Title: Uncharacterized protein (LOC100808986), Glycine max

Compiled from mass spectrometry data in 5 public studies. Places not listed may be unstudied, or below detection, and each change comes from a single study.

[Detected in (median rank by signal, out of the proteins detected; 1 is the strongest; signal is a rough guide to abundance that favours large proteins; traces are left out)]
seed | no. 1200 of 3500 (1 study)
radicle | no. 2000 of 3100 (1 study)
alternative protein food | no. 2800 of 4300 (1 study)
leaf | no. 3600 of 7200 (1 study)
root | no. 3300 of 5500 (1 study)